== Small molecules in blood plasma of sedentary adult male F344 rats by reversed-phase negative-mode LC-MS ==

These are plasma samples from adult male Fischer 344 rats kept sedentary as controls for an eight-week progressive treadmill training program. To match the handling of the runners, the controls spent 15 minutes a day, five days a week, on a treadmill that was not moving. The plasma was analysed by untargeted reversed-phase LC-MS in negative ion mode, which is well suited to fatty acids, bile acids and other organic acids.

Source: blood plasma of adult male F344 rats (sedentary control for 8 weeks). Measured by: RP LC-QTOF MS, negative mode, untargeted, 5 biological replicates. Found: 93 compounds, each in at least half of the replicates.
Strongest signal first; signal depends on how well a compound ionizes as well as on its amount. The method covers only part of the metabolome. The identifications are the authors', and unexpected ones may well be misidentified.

FA 18:1
FA 18:2
FA 16:0
FA 18:0
FA 20:4
FA 16:1
FA 18:3
FA 22:6
Tauro-alpha-muricholic acid or Tauro-beta-muricholic acid
FA 20:1
FA 22:4
Tryptophan
FA 20:3
FA 20:2
Tauromuricholic acid
EPA
Taurohyocholic acid
FA 14:0
Glycocholic acid
Glycohyocholic acid
FA 17:0
FA 19:1
FA 22:5
Tauro-alpha-muricholic acid
FA 24:1
alpha-Muricholic acid
Phenylalanine
Sphingosine 1-phosphate
FA 16:0;O
Tyrosine
FA 14:1
Citric acid
FA 20:0
Deoxycholic acid
Taurochenodeoxycholic acid
Uric acid
Lactic acid
4-Methyl-2-oxopentanoic acid
FA 18:4
beta-Muricholic acid
FA 24:0
3-Hydroxybutyric acid
2-Hydroxybutyric acid
FA 22:3
FA 14:2
Hyodeoxycholic acid
Aspartic acid
FA 17:1;O2
FA 12:0
Glycodeoxycholic acid
FA 22:0
Maleic acid
Taurodeoxycholic acid
Glutamine
Cholic acid
FA 14:0;O
Glycochenodeoxycholic acid
FA 12:0;O
Uridine
Taurine
FA 11:1;O2
Taurohyodeoxycholic acid
Tauroursodeoxycholic acid
AMP
Hydroxyindoleacetic acid
Suberic acid
Ursodeoxycholic acid
gamma-Glutamylleucine
Phenylacetic acid
Indolelactic acid
Glycohyodeoxycholic acid
Glycoursodeoxycholic acid
Histidine
Taurocholic acid
omega-Muricholic acid
Lithocholic acid
FA 23:0
Glutamic acid
FA 12:1
alpha-Tocopherol
Deoxycytidine
Chenodeoxycholic acid
cis-Aconitic acid
Hydroxyphenyllactic acid
Succinic acid
Threonine
FA 8:0;O
FA 10:0;O
Malic acid
gamma-Glutamylisoleucine
Serine
N-Methylaspartic acid
Xanthosine

Long-chain free fatty acids dominate, led by oleic, linoleic, palmitic and stearic acids, with polyunsaturated species such as arachidonic acid and docosahexaenoic acid (22:6) also prominent. Tauromuricholic and taurohyocholic acids are the leading bile acids, as is typical of rodent bile. Compounds ionize with very different efficiencies in negative mode, so comparisons of rank across chemical classes should be made cautiously.